== Mevalonate kinase (Mvk), Drosophila melanogaster [Q7K2V9] ==

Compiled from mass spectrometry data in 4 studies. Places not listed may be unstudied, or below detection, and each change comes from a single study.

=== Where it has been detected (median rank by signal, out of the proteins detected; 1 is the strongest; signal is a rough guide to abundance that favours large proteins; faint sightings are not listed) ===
- prepupa  no. 1400 of 6900 (1 study)
- larva  no. 1700 of 5100 (2 studies, 1400 to 2000)
- S2R+ cells  no. 2400 of 4200 (1 study)
- testis  no. 2800 of 5700 (1 study)